# A0A6B9SBI8 (Ig heavy chain variable region) in Bos taurus

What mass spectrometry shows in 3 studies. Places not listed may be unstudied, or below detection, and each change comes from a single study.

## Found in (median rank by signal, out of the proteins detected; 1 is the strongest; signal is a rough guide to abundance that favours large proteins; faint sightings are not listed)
blood plasma  rank 120 of 260 (1 study)
milk  rank 230 of 410 (1 study)
milk (Bos mutus with Bos taurus)  rank 270 of 410 (1 study)

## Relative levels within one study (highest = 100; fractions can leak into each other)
ovarian medulla decellularized extracellular matrix 100, endometrium decellularized extracellular matrix 80, oviduct decellularized extracellular matrix 26

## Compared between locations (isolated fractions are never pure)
endometrium vs oviduct [Bos taurus decellularized extracellular matrix]: 2.6× higher (n=10)
ovarian cortex vs ovarian medulla [Bos taurus decellularized extracellular matrix]: 2.7× lower (n=10)